C4H8orf82 Chromosome 4 C8orf82 homolog in Sus scrofa

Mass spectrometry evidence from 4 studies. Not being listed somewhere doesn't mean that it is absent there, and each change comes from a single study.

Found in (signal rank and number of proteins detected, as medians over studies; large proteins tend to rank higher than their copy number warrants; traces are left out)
- heart  rank 1400 of 2400 (1 study)
- liver  rank 2700 of 5600 (1 study)
- heart left ventricle  rank 2300 of 3500 (1 study)
- anterior pituitary cells  rank 4300 of 6400 (1 study)